Title: ITPK4 Inositol 1,3,4-trisphosphate 5/6-kinase 4 in Arabidopsis thaliana

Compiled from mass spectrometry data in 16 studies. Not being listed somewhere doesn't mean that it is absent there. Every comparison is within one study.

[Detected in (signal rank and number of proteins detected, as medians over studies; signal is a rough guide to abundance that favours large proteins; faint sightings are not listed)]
cell suspension culture  #1300 of 4800 (1 study)
seed  #2000 of 7800 (1 study)
cultured cells  #1500 of 3500 (3 studies, 920 to 3300)
seedling  #2400 of 6100 (3 studies, 2300 to 3900)
root  #3100 of 6200 (4 studies, 2400 to 4200)
whole plant  #4200 of 7600 (2 studies, 1300 to 7100)

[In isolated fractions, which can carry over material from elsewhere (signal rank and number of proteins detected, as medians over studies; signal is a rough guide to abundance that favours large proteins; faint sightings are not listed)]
cell suspension culture, soluble fraction  #820 of 6000 (1 study)

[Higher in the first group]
Cvi-0 vs Col-0, imbibed seeds, monosomal fraction, in seeds of Arabidopsis thaliana accession Cvi-0 vs seeds of Arabidopsis thaliana accession Col-0: 2.1× (n=3)
Cvi-0 vs Col-0, imbibed seeds, polysomal fraction, in seeds of Arabidopsis thaliana accession Cvi-0 vs seeds of Arabidopsis thaliana accession Col-0: 2× (n=3)

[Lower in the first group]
phosphate vs phosphate-starved, in Arabidopsis thaliana suspension cell cultures: 1.6× (n=4)